**Pycard, PYD and CARD domain containing in Rattus norvegicus**

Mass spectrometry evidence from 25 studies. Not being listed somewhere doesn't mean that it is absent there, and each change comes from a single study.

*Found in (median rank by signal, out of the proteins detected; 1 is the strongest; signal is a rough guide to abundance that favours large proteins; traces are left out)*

- colon	no. 730 of 1800 (1 study)
- cerebrospinal fluid	no. 670 of 990 (1 study)
- kidney	no. 1900 of 7600 (2 studies)
- lung	no. 2100 of 7600 (2 studies, 920 to 3200)
- NR8383 cells	no. 1900 of 6000 (1 study)
- bone marrow mesenchymal stromal cells	no. 2300 of 7300 (1 study)
- INS-1E cells	no. 3100 of 10000 (1 study)
- left ventricle	no. 2500 of 5400 (1 study)
- liver	no. 2500 of 5600 (2 studies, 2500 to 2600)
- heart	no. 2300 of 4600 (5 studies, 1700 to 3800)
- right ventricle	no. 2600 of 5300 (1 study)
- heart left ventricle	no. 2000 of 3300 (4 studies, 1900 to 2300)
- right atrium	no. 2900 of 5700 (1 study)
- cerebral cortex	no. 2500 of 3900 (1 study)
- left atrium	no. 3000 of 5600 (1 study)
- cardiomyocytes	no. 2600 of 4000 (1 study)
- neurointermediate lobe of pituitary	no. 3700 of 7400 (2 studies, 2400 to 5000)

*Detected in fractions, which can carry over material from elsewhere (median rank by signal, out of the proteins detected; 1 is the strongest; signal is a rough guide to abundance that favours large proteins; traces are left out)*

- INS-1E cells, cytoplasm	no. 1300 of 6800 (1 study)

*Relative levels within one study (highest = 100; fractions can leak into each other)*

- fractions of INS-1E cells: cytoplasm 100, whole 28

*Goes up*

- MCAO with 14 days reperfusion vs sham — right cerebral cortex of adult rats — 1.9x (n=4)
- TNBS-induced ulcerative colitis vs untreated control — colon tissue of rats — 2x (n=3)
- NHE6 knockout vs wild type — hippocampus of young (1.5-month-old) male rats — 1.6x (n=7)
- NHE6 knockout vs wild type — hippocampus of 8.5-month-old male rats — 2.1x (n=7)

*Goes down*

- bile acid diet (1% w/w, 10 days) vs control diet — colonic epithelial cells isolated from male Wistar Munich rats — 1.6x (n=5)

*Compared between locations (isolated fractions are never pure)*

- cytoplasm vs total lysate — Rattus norvegicus INS-1E cells — 2.6x higher (n=3)
- membrane fraction vs total lysate — Rattus norvegicus INS-1E cells — quantified only in total (n=3)
- nucleus vs total lysate — Rattus norvegicus INS-1E cells — quantified only in total (n=3)